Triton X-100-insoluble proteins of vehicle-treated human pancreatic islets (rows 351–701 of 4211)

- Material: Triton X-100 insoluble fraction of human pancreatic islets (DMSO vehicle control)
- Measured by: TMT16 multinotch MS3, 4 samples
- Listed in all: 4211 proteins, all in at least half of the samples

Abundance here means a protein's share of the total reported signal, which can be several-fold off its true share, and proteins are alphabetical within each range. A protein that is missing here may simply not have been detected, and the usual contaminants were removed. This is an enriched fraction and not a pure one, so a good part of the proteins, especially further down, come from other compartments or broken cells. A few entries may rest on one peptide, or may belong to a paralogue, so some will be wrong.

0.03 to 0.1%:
Gene,Protein name,Annotated in
ACTR2,Actin-related protein 2,cytoplasm and cytoskeleton
AFG3L2,Mitochondrial inner membrane m-AAA protease component AFG3L2,mitochondrion
AHNAK,Neuroblast differentiation-associated protein AHNAK,nucleus
ALDH1A1,Aldehyde dehydrogenase 1A1,cytoplasm and cytosol
ALMS1,Centrosome-associated protein ALMS1,cytoplasm and cytoskeleton
AP2A1,AP-2 complex subunit alpha-1,cell membrane and membrane
AP2B1,AP-2 complex subunit beta,cell membrane and membrane
ARPC1A,Actin-related protein 2/3 complex subunit 1A,cytoplasm and cytoskeleton
ARPC1B,Actin-related protein 2/3 complex subunit 1B,cytoplasm and cytoskeleton
ARPC5,Actin-related protein 2/3 complex subunit 5,cytoplasm and cytoskeleton
ATP1A1,Sodium/potassium-transporting ATPase subunit alpha-1,cell membrane and basolateral cell membrane
ATP5F1C,"ATP synthase F(1) complex subunit gamma, mitochondrial",mitochondrion
ATP5MC1,"ATP synthase F(0) complex subunit C1, mitochondrial",mitochondrion
ATP6V1G1,V-type proton ATPase subunit G 1,apical cell membrane
CANX,Calnexin,endoplasmic reticulum and mitochondrion
CBX3,Chromobox protein homolog 3,nucleus
CCT8,T-complex protein 1 subunit theta,cytoplasm and cytoskeleton
CDH1,Cadherin-1,cell junction and adherens junction
CGN,Cingulin,cell junction and tight junction
CHGB,Secretogranin-1,secreted
CMAS,N-acylneuraminate cytidylyltransferase,nucleus
CORO1B,Coronin-1B,cytoplasm and cytoskeleton
CRNKL1,Crooked neck-like protein 1,nucleus
CTBP2,C-terminal-binding protein 2,nucleus and synapse
CTNNB1,Catenin beta-1,cytoplasm and nucleus
CTSD,Cathepsin D,lysosome and melanosome
CTTN,Src substrate cortactin,cytoplasm and cytoskeleton
DDB1,DNA damage-binding protein 1,cytoplasm and nucleus
DDX23,Probable ATP-dependent RNA helicase DDX23,nucleus and chromosome
DLST,"Dihydrolipoyllysine-residue succinyltransferase component of 2-oxoglutarate dehydrogenase complex, mitochondrial",mitochondrion and nucleus
DPYSL2,Dihydropyrimidinase-related protein 2,cytoplasm and cytosol
DYNC1H1,Cytoplasmic dynein 1 heavy chain 1,cytoplasm and cytoskeleton
EEF2,Elongation factor 2,cytoplasm and nucleus
FLNA,Filamin-A,cytoplasm and cell cortex
FLOT1,Flotillin-1,cell membrane and endosome
FLOT2,Flotillin-2,cell membrane and membrane
FUS,RNA-binding protein FUS,nucleus
GCNT1,"Beta-1,3-galactosyl-O-glycosyl-glycoprotein beta-1,6-N-acetylglucosaminyltransferase",Golgi
GNG12,Guanine nucleotide-binding protein G(I)/G(S)/G(O) subunit gamma-12,cell membrane
GNG2,Guanine nucleotide-binding protein G(I)/G(S)/G(O) subunit gamma-2,cell membrane
H1-10,Histone H1.10,nucleus and chromosome
H1-3,Histone H1.3,nucleus and chromosome
HADH,"Hydroxyacyl-coenzyme A dehydrogenase, mitochondrial",mitochondrion
HDGFL3,Hepatoma-derived growth factor-related protein 3,nucleus
HMGN3,High mobility group nucleosome-binding domain-containing protein 3,nucleus
HSP90AB1,Heat shock protein HSP 90-beta,cytoplasm and melanosome
HSPA9,"Stress-70 protein, mitochondrial",mitochondrion and nucleus
IK,Protein Red,nucleus and nucleoplasm
IMMT,MICOS complex subunit MIC60,mitochondrion
KHDRBS1,"KH domain-containing, RNA-binding, signal transduction-associated protein 1",nucleus and cytoplasm
LEMD2,LEM domain-containing protein 2,nucleus and cytoplasm
MAN1A1,"Mannosyl-oligosaccharide 1,2-alpha-mannosidase IA",Golgi
MGST3,"Glutathione S-transferase 3, mitochondrial",mitochondrion
MIF,Macrophage migration inhibitory factor,secreted and cytoplasm
MPRIP,Myosin phosphatase Rho-interacting protein,cytoplasm and cytoskeleton
NOL6,Nucleolar protein 6,nucleus and nucleolus
NOP10,H/ACA ribonucleoprotein complex subunit 3,nucleus and nucleolus
NUCB1,Nucleobindin-1,Golgi and cytoplasm
NUCB2,Nucleobindin-2,Golgi and membrane
NUP205,Nuclear pore complex protein Nup205,nucleus and nuclear pore complex
P4HB,Protein disulfide-isomerase,endoplasmic reticulum and melanosome
PDIA3,Protein disulfide-isomerase A3,endoplasmic reticulum and melanosome
PDS5B,Sister chromatid cohesion protein PDS5 homolog B,nucleus
PHF5A,PHD finger-like domain-containing protein 5A,nucleus
PPIG,Peptidyl-prolyl cis-trans isomerase G,nucleus
PPL,Periplakin,cell junction and desmosome
PPM1G,Protein phosphatase 1G,cytoplasm and membrane
PRDX5,"Peroxiredoxin-5, mitochondrial",mitochondrion and cytoplasm
PRPF40A,Pre-mRNA-processing factor 40 homolog A,nucleus
PRPF6,Pre-mRNA-processing factor 6,nucleus and nucleoplasm
PSMD13,26S proteasome non-ATPase regulatory subunit 13,
RAB1A,Ras-related protein Rab-1A,Golgi and endoplasmic reticulum
RANGAP1,Ran GTPase-activating protein 1,cytoplasm and nucleus
RBBP4,Histone-binding protein RBBP4,nucleus and chromosome
RBM39,RNA-binding protein 39,nucleus
RBMXL1,"RNA binding motif protein, X-linked-like-1",nucleus
RPL30,Large ribosomal subunit protein eL30,cytoplasm
RPL34,Large ribosomal subunit protein eL34,cytoplasm and cytosol
RPS24,Small ribosomal subunit protein eS24,cytoplasm and nucleus
RPS27L,Ribosomal protein eS27-like,
RSF1,Remodeling and spacing factor 1,nucleus
RUVBL1,RuvB-like 1,nucleus and nucleoplasm
SAFB2,Scaffold attachment factor B2,cytoplasm and nucleus
SCG2,Secretogranin-2,secreted
SEH1L,Nucleoporin SEH1,chromosome and centromere
SF3B2,Splicing factor 3B subunit 2,nucleus
SLC25A4,ADP/ATP translocase 1,mitochondrion and membrane
SMARCA5,SWI/SNF-related matrix-associated actin-dependent regulator of chromatin subfamily A member 5,nucleus and chromosome
SMC3,Structural maintenance of chromosomes protein 3,nucleus and chromosome
SNRNP40,U5 small nuclear ribonucleoprotein 40 kDa protein,nucleus
SNRNP70,U1 small nuclear ribonucleoprotein 70 kDa,nucleus and nucleoplasm
SON,Protein SON,nucleus
SORBS2,Sorbin and SH3 domain-containing protein 2,cytoplasm and perinuclear region
SRSF2,Serine/arginine-rich splicing factor 2,nucleus and nucleoplasm
SSBP1,"Single-stranded DNA-binding protein, mitochondrial",mitochondrion
SSRP1,FACT complex subunit SSRP1,nucleus and nucleolus
SUMO1,Small ubiquitin-related modifier 1,nucleus and cytoplasm
TCOF1,Treacle protein,nucleus and nucleolus
TGM2,Protein-glutamine gamma-glutamyltransferase 2,cytoplasm and cytosol
TLN1,Talin-1,cell projection and ruffle membrane
TLN2,Talin-2,cytoplasm and cell junction
TOP1,DNA topoisomerase 1,nucleus and nucleolus
TPP1,Tripeptidyl-peptidase 1,lysosome and melanosome
TPR,Nucleoprotein TPR,nucleus and nuclear pore complex
TRA2A,Transformer-2 protein homolog alpha,nucleus
TRIM28,Transcription intermediary factor 1-beta,nucleus
TUBA4A,Tubulin alpha-4A chain,cytoplasm and cytoskeleton
UBTF,Nucleolar transcription factor 1,nucleus and nucleolus
VCL,Vinculin,cell membrane and cell junction
ZFR,Zinc finger RNA-binding protein,nucleus and cytoplasm

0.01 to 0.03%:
Gene,Description,Annotated in
A1CF,APOBEC1 complementation factor,nucleus and endoplasmic reticulum
ABLIM1,Actin-binding LIM protein 1,cytoplasm and cytoskeleton
ABLIM2,Actin-binding LIM protein 2,cytoplasm
ACTR1A,Alpha-centractin,cytoplasm and cytoskeleton
ADCYAP1,Pituitary adenylate cyclase-activating polypeptide,secreted
AHCTF1,Protein ELYS,cytoplasm and nucleus
ANXA2,Annexin A2,secreted and extracellular space
AP2M1,AP-2 complex subunit mu,cell membrane and membrane
ARF3,ADP-ribosylation factor 3,Golgi and cytoplasm
ARF4,ADP-ribosylation factor 4,Golgi and membrane
ARPC5L,Actin-related protein 2/3 complex subunit 5-like protein,cytoplasm and cytoskeleton
ASAH1,Acid ceramidase,lysosome and secreted
ATAD3A,ATPase family AAA domain-containing protein 3A,mitochondrion
ATP5PO,"ATP synthase peripheral stalk subunit OSCP, mitochondrial",mitochondrion
ATP6AP1,V-type proton ATPase subunit S1,endoplasmic reticulum and cytoplasmic vesicle
ATP6V0C,V-type proton ATPase 16 kDa proteolipid subunit c,cytoplasmic vesicle and clathrin-coated vesicle membrane
ATP6V1D,V-type proton ATPase subunit D,membrane and cytoplasmic vesicle
ATP6V1H,V-type proton ATPase subunit H,cytoplasmic vesicle and clathrin-coated vesicle membrane
BAG6,Large proline-rich protein BAG6,cytoplasm and cytosol
BGN,Biglycan,secreted and extracellular space
BPTF,Nucleosome-remodeling factor subunit BPTF,cytoplasm and nucleus
BRIX1,Ribosome biogenesis protein BRX1 homolog,nucleus and nucleolus
BYSL,Bystin,cytoplasm and nucleus
C1QBP,"Complement component 1 Q subcomponent-binding protein, mitochondrial",mitochondrion and nucleus
CACNA2D1,Voltage-dependent calcium channel subunit alpha-2/delta-1,membrane and cell membrane
CALR,Calreticulin,endoplasmic reticulum and cytoplasm
CAPRIN1,Caprin-1,cytoplasm and cytoplasmic ribonucleoprotein granule
CCAR2,Cell cycle and apoptosis regulator protein 2,nucleus and cytoplasm
CCT2,T-complex protein 1 subunit beta,cytoplasm
CDC42BPB,Serine/threonine-protein kinase MRCK beta,cytoplasm and cell membrane
CDC5L,Cell division cycle 5-like protein,nucleus and cytoplasm
CHCHD3,MICOS complex subunit MIC19,mitochondrion and cytoplasm
CHERP,Calcium homeostasis endoplasmic reticulum protein,cytoplasm and perinuclear region
CHMP5,Charged multivesicular body protein 5,cytoplasm and cytosol
CKAP4,Cytoskeleton-associated protein 4,endoplasmic reticulum and cell membrane
CLASP2,CLIP-associating protein 2,cytoplasm and cytoskeleton
CLIC1,Chloride intracellular channel protein 1,nucleus and cytoplasm
CLTB,Clathrin light chain B,cytoplasmic vesicle membrane and membrane
CNTN1,Contactin-1,cell membrane
COL18A1,Collagen alpha-1(XVIII) chain,secreted and extracellular space
COL3A1,Collagen alpha-1(III) chain,secreted and extracellular space
COL4A1,Collagen alpha-1(IV) chain,secreted and extracellular space
CORO2B,Coronin-2B,cytoplasm and cytoskeleton
COX6C,Cytochrome c oxidase subunit 6C,mitochondrion
CPSF1,Cleavage and polyadenylation specificity factor subunit 1,nucleus and nucleoplasm
CROCC,Rootletin,cytoplasm and cytoskeleton
CSNK1A1,Casein kinase I isoform alpha,cytoplasm and cytoskeleton
CSNK2A2,Casein kinase II subunit alpha',nucleus and cytoplasm
CSRP1,Cysteine and glycine-rich protein 1,nucleus
CSTF3,Cleavage stimulation factor subunit 3,nucleus
CTCF,Transcriptional repressor CTCF,nucleus and nucleoplasm
CTNND1,Catenin delta-1,cell junction and adherens junction
CUZD1,CUB and zona pellucida-like domain-containing protein 1,zymogen granule membrane
DAAM1,Disheveled-associated activator of morphogenesis 1,cytoplasm and cytoskeleton
DBN1,Drebrin,cytoplasm and cell projection
DDX1,ATP-dependent RNA helicase DDX1,nucleus and cytoplasm
DDX27,Probable ATP-dependent RNA helicase DDX27,nucleus and nucleolus
DDX39A,ATP-dependent RNA helicase DDX39A,nucleus and cytoplasm
DDX50,ATP-dependent RNA helicase DDX50,nucleus and nucleolus
DNAJA2,DnaJ homolog subfamily A member 2,membrane
DNAJA3,"DnaJ homolog subfamily A member 3, mitochondrial",mitochondrion and cytoplasm
DNAJC3,DnaJ homolog subfamily C member 3,endoplasmic reticulum
DNM2,Dynamin-2,cytoplasm and cytoskeleton
DPM1,Dolichol-phosphate mannosyltransferase subunit 1,endoplasmic reticulum
DSC2,Desmocollin-2,cell membrane and cell junction
DST,Dystonin,cytoplasm and cytoskeleton
EDIL3,EGF-like repeat and discoidin I-like domain-containing protein 3,secreted
EEF1A2,Elongation factor 1-alpha 2,endoplasmic reticulum
EEF1B2,Elongation factor 1-beta,
EHD4,EH domain-containing protein 4,early endosome membrane and recycling endosome membrane
EIF4A1,Eukaryotic initiation factor 4A-I,cytoplasm and perinuclear region
EIF5A,Eukaryotic translation initiation factor 5A-1,cytoplasm and nucleus
ELAVL4,ELAV-like protein 4,cytoplasm and perikaryon
EMILIN1,EMILIN-1,secreted and extracellular space
ENO1,Alpha-enolase,cytoplasm and cell membrane
ERLIN2,Erlin-2,endoplasmic reticulum
F10,Coagulation factor X,secreted
FIP1L1,Pre-mRNA 3'-end-processing factor FIP1,nucleus
FMR1,Fragile X messenger ribonucleoprotein 1,cytoplasm and cytoplasmic ribonucleoprotein granule
FXR1,RNA-binding protein FXR1,cytoplasm and cytoplasmic ribonucleoprotein granule
FYTTD1,UAP56-interacting factor,nucleus and nucleoplasm
G3BP2,Ras GTPase-activating protein-binding protein 2,cytoplasm and stress granule
GLYR1,Cytokine-like nuclear factor N-PAC,nucleus and chromosome
GNAI3,Guanine nucleotide-binding protein G(i) subunit alpha-3,cytoplasm and cell membrane
GNL3,Guanine nucleotide-binding protein-like 3,nucleus and nucleolus
GPRIN1,G protein-regulated inducer of neurite outgrowth 1,cell membrane and cell projection
GSTA2,Glutathione S-transferase A2,cytoplasm
HDAC1,Histone deacetylase 1,nucleus
HNRNPUL1,Heterogeneous nuclear ribonucleoprotein U-like protein 1,nucleus
HSD17B12,Very-long-chain 3-oxoacyl-CoA reductase,endoplasmic reticulum
HYOU1,Hypoxia up-regulated protein 1,endoplasmic reticulum
IGFBP7,Insulin-like growth factor-binding protein 7,secreted
IQGAP1,Ras GTPase-activating-like protein IQGAP1,cell membrane and nucleus
KHSRP,Far upstream element-binding protein 2,nucleus and cytoplasm
KIF5B,Kinesin-1 heavy chain,cytoplasm and cytoskeleton
LETMD1,LETM1 domain-containing protein 1,mitochondrion and nucleus
LRPPRC,"Leucine-rich PPR motif-containing protein, mitochondrial",mitochondrion and nucleus
LSM2,U6 snRNA-associated Sm-like protein LSm2,nucleus
LSM6,U6 snRNA-associated Sm-like protein LSm6,cytoplasm and nucleus
LSM8,U6 snRNA-associated Sm-like protein LSm8,nucleus
LTBP3,Latent-transforming growth factor beta-binding protein 3,secreted and extracellular space
LUC7L2,Putative RNA-binding protein Luc7-like 2,nucleus and nucleoplasm
LUC7L3,Luc7-like protein 3,nucleus
MLIP,Muscular LMNA-interacting protein,nucleus and pml body
MOGS,Mannosyl-oligosaccharide glucosidase,endoplasmic reticulum
MSN,Moesin,cell membrane and cytoplasm
MT-CO2,Cytochrome c oxidase subunit 2,mitochondrion
MTX2,Metaxin-2,mitochondrion
MUC13,Mucin-13,cell membrane and apical cell membrane
MVP,Major vault protein,cytoplasm and nucleus
MYADM,Myeloid-associated differentiation marker,membrane
MYH11,Myosin-11,melanosome
MYO18A,Unconventional myosin-XVIIIa,Golgi and cytoplasm
MYO5B,Unconventional myosin-Vb,cytoplasm
NCBP1,Nuclear cap-binding protein subunit 1,nucleus and cytoplasm
NDUFS5,NADH dehydrogenase [ubiquinone] iron-sulfur protein 5,mitochondrion
NES,Nestin,
NIPSNAP1,Protein NipSnap homolog 1,mitochondrion
NIPSNAP2,Protein NipSnap homolog 2,mitochondrion
NME1,Nucleoside diphosphate kinase A,cytoplasm and nucleus
NOMO1,BOS complex subunit NOMO1,endoplasmic reticulum
NOP14,Nucleolar protein 14,nucleus and nucleolus
NOP2,28S rRNA (cytosine(4447)-C(5))-methyltransferase,nucleus and nucleolus
NUDT21,Cleavage and polyadenylation specificity factor subunit 5,nucleus and cytoplasm
NUP133,Nuclear pore complex protein Nup133,nucleus and nuclear pore complex
NUP153,Nuclear pore complex protein Nup153,nucleus and nuclear pore complex
NUP155,Nuclear pore complex protein Nup155,nucleus and nuclear pore complex
NUP214,Nuclear pore complex protein Nup214,nucleus and nuclear pore complex
NUP50,Nuclear pore complex protein Nup50,nucleus and nuclear pore complex
NUP62,Nuclear pore glycoprotein p62,nucleus and nuclear pore complex
NUP98,Nuclear pore complex protein Nup98-Nup96,nucleus and nuclear pore complex
NXF1,Nuclear RNA export factor 1,nucleus and nucleoplasm
OLFM4,Olfactomedin-4,secreted and extracellular space
PABPC4,Polyadenylate-binding protein 4,cytoplasm
PCNT,Pericentrin,cytoplasm and cytoskeleton
PCSK1N,ProSAAS,secreted and Golgi
PDHB,"Pyruvate dehydrogenase E1 component subunit beta, mitochondrial",mitochondrion
PELP1,"Proline-, glutamic acid- and leucine-rich protein 1",nucleus and nucleolus
PHIP,PH-interacting protein,nucleus
PKP2,Plakophilin-2,nucleus and cell junction
PKP3,Plakophilin-3,nucleus and cell junction
PLEKHA6,Pleckstrin homology domain-containing family A member 6,
PML,Protein PML,nucleus and nucleoplasm
PPHLN1,Periphilin-1,nucleus and cytoplasm
PPIH,Peptidyl-prolyl cis-trans isomerase H,nucleus and cytoplasm
PPIL1,Peptidyl-prolyl cis-trans isomerase-like 1,nucleus
PPP1R9B,Neurabin-2,cytoplasm and cytoskeleton
PPT1,Palmitoyl-protein thioesterase 1,lysosome and secreted
PRMT1,Protein arginine N-methyltransferase 1,nucleus and nucleoplasm
PRNP,Major prion protein,cell membrane and Golgi
PRPF3,U4/U6 small nuclear ribonucleoprotein Prp3,nucleus
PRPF31,U4/U6 small nuclear ribonucleoprotein Prp31,nucleus and cajal body
PRPF4,U4/U6 small nuclear ribonucleoprotein Prp4,nucleus
PSIP1,PC4 and SFRS1-interacting protein,nucleus
PSMD1,26S proteasome non-ATPase regulatory subunit 1,
PSMD3,26S proteasome non-ATPase regulatory subunit 3,
RAB14,Ras-related protein Rab-14,recycling endosome and early endosome membrane
RAB3B,Ras-related protein Rab-3B,cell membrane and Golgi
RAB8A,Ras-related protein Rab-8A,cell membrane and Golgi
RAC1,Ras-related C3 botulinum toxin substrate 1,cell membrane and melanosome
RAD21,Double-strand-break repair protein rad21 homolog,nucleus and chromosome
RAE1,mRNA export factor RAE1,cytoplasm and nucleus
RAI1,Retinoic acid-induced protein 1,cytoplasm and nucleus
RAP1GAP2,Rap1 GTPase-activating protein 2,cytoplasm and perinuclear region
RBM12B,RNA-binding protein 12B,
RBM17,Splicing factor 45,nucleus
RBM25,RNA-binding protein 25,nucleus and cytoplasm
RCC1,Regulator of chromosome condensation,nucleus and chromosome
RDH14,Retinol dehydrogenase 14,
RDX,Radixin,cell membrane and cytoplasm
RNPS1,RNA-binding protein with serine-rich domain 1,nucleus and cytoplasm
RPL15,Large ribosomal subunit protein eL15,cytoplasm
RPL19,Large ribosomal subunit protein eL19,cytoplasm
RPL29,Large ribosomal subunit protein eL29,cytoplasm
RPL32,Large ribosomal subunit protein eL32,cytoplasm
RPL37A,Large ribosomal subunit protein eL43,cytoplasm
RPL5,Large ribosomal subunit protein uL18,cytoplasm and nucleus
RPLP1,Large ribosomal subunit protein P1,
RPS15,Small ribosomal subunit protein uS19,cytoplasm
RPSA,Small ribosomal subunit protein uS2,cell membrane and cytoplasm
RRS1,Ribosome biogenesis regulatory protein homolog,nucleus and nucleolus
RTCB,RNA-splicing ligase RtcB homolog,nucleus and cytoplasm
RTRAF,"RNA transcription, translation and transport factor protein",nucleus and cytoplasm
RUVBL2,RuvB-like 2,nucleus and nucleoplasm
SAMD1,Sterile alpha motif domain-containing protein 1,nucleus and chromosome
SART1,U4/U6.U5 tri-snRNP-associated protein 1,nucleus
SCAF1,"Splicing factor, arginine/serine-rich 19",nucleus
SCGN,Secretagogin,cytoplasm and secreted
SEC13,Protein SEC13 homolog,cytoplasmic vesicle and copii-coated vesicle membrane
SERPINH1,Serpin H1,endoplasmic reticulum
SF3B4,Splicing factor 3B subunit 4,nucleus
SIL1,Nucleotide exchange factor SIL1,endoplasmic reticulum
SIPA1L3,Signal-induced proliferation-associated 1-like protein 3,apical cell membrane
SMU1,WD40 repeat-containing protein SMU1,cytoplasm and nucleus
SNRNP35,U11/U12 small nuclear ribonucleoprotein 35 kDa protein,nucleus
SNRPF,Small nuclear ribonucleoprotein F,cytoplasm and cytosol
SNW1,SNW domain-containing protein 1,nucleus
SP100,Nuclear autoantigen Sp-100,nucleus and pml body
SPECC1L,Cytospin-A,cytoplasm and cytoskeleton
SPTB,"Spectrin beta chain, erythrocytic",cytoplasm and cytoskeleton
SPTBN2,"Spectrin beta chain, non-erythrocytic 2",cytoplasm and cytoskeleton
SQOR,"Sulfide:quinone oxidoreductase, mitochondrial",mitochondrion
SQSTM1,Sequestosome-1,cytoplasmic vesicle and autophagosome
SRP14,Signal recognition particle 14 kDa protein,cytoplasm
SRRM2,Serine/arginine repetitive matrix protein 2,nucleus
SRRT,Serrate RNA effector molecule homolog,nucleus and nucleoplasm
STAG1,Cohesin subunit SA-1,nucleus and chromosome
SUGP2,SURP and G-patch domain-containing protein 2,nucleus
SUN1,SUN domain-containing protein 1,nucleus
SUN2,SUN domain-containing protein 2,nucleus and endosome membrane
SUPT5H,Transcription elongation factor SPT5,nucleus
SYNPO,Synaptopodin,cytoplasm and cytoskeleton
TARDBP,TAR DNA-binding protein 43,nucleus and cytoplasm
TECR,Very-long-chain enoyl-CoA reductase,endoplasmic reticulum
TGFBI,Transforming growth factor-beta-induced protein ig-h3,secreted and extracellular space
THOC2,THO complex subunit 2,nucleus and cytoplasm
TMED10,Transmembrane emp24 domain-containing protein 10,endoplasmic reticulum and Golgi
TMEM201,Transmembrane protein 201,nucleus and cytoplasm
TMEM43,Transmembrane protein 43,endoplasmic reticulum and nucleus
TMOD2,Tropomodulin-2,cytoplasm and cytoskeleton
TMPO,"Lamina-associated polypeptide 2, isoform alpha",nucleus and chromosome
TOLLIP,Toll-interacting protein,cytoplasm and endosome
TOR1AIP1,Torsin-1A-interacting protein 1,nucleus
TUFM,"Elongation factor Tu, mitochondrial",mitochondrion
TWF1,Twinfilin-1,cytoplasm and cytoskeleton
U2AF1,Splicing factor U2AF 35 kDa subunit,nucleus
U2SURP,U2 snRNP-associated SURP motif-containing protein,nucleus
UBR4,E3 ubiquitin-protein ligase UBR4,cytoplasm and cytoskeleton
VTN,Vitronectin,secreted and extracellular space
WDR1,WD repeat-containing protein 1,cytoplasm and cytoskeleton
WDR18,WD repeat-containing protein 18,nucleus and nucleolus
YES1,Tyrosine-protein kinase Yes,cell membrane and cytoplasm
YTHDC1,YTH domain-containing protein 1,nucleus
YWHAQ,14-3-3 protein theta,cytoplasm
YWHAZ,14-3-3 protein zeta/delta,cytoplasm and melanosome
ZC3H14,Zinc finger CCCH domain-containing protein 14,nucleus and cytoplasm
ZC3H18,Zinc finger CCCH domain-containing protein 18,nucleus
ZNF326,DBIRD complex subunit ZNF326,nucleus
ZNF48,Zinc finger protein 48,nucleus
ZNF512,Zinc finger protein 512,nucleus
ZNF638,Zinc finger protein 638,nucleus